== Rfx3 Transcription factor RFX3, Rattus norvegicus ==

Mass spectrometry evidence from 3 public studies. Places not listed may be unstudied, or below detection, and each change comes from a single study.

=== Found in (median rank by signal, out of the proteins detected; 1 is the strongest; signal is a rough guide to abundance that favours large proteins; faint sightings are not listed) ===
• INS-1E cells | rank 3500 of 10000 (1 study)
• INS-1 cells | rank 2900 of 5000 (1 study)
• heart primordium | rank 3500 of 7200 (1 study)
• primitive heart tube | rank 4500 of 7100 (1 study)

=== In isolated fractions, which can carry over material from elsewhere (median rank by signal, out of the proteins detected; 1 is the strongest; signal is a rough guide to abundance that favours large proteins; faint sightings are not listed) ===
• INS-1E cells, nucleus | rank 1600 of 9300 (1 study)

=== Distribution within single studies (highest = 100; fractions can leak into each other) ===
• fractions of INS-1E cells: nucleus 100, membranes 33, whole 26, cytoplasm 17

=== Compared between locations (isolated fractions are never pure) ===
• cytoplasm vs total lysate, in Rattus norvegicus INS-1E cells: 1.8× lower (n=3)
• nucleus vs total lysate, in Rattus norvegicus INS-1E cells: 3.5× higher (n=3)